**urg2 Putative uracil phosphoribosyltransferase urg2 in Schizosaccharomyces pombe [Q9US43]**

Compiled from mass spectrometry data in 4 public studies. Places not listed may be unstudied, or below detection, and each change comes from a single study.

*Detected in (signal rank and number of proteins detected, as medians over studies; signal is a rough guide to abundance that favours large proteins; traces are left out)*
* cultured cells — #740 of 2400 (2 studies, 20 to 1500)

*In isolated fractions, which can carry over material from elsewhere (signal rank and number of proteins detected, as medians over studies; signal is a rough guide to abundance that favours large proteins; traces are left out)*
* cultured cells, culture medium — #120 of 2800 (1 study)

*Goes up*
* phosphate-free medium for 4 h vs before starvation — Schizosaccharomyces pombe whole-cell lysates — 8.2-fold
* phosphate-free medium for 8 h vs before starvation — Schizosaccharomyces pombe whole-cell lysates — 8.3-fold
* phosphate-free medium for 12 h vs before starvation — Schizosaccharomyces pombe whole-cell lysates — 6.6-fold
* phosphate-free medium for 24 h vs before starvation — Schizosaccharomyces pombe whole-cell lysates — 2.8-fold
* phosphate starvation for 12 h vs phosphate-replete medium — culture medium of Schizosaccharomyces pombe cells grown in defined synthetic medium for 12 h — 6.3-fold (n=3)